## Proteasome subunit beta (PSMB1) in Chlorocebus sabaeus

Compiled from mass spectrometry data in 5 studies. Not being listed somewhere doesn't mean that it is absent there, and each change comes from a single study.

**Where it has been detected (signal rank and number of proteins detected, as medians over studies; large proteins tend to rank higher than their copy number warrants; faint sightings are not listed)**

COS-7 cells; #550 of 7900 (1 study)
Vero E6 cells (Chlorocebus sabaeus with Severe acute respiratory syndrome coronavirus 2); #1200 of 4300 (4 studies, 420 to 2700)
Vero E6 cells; #2000 of 5100 (2 studies, 1800 to 2300)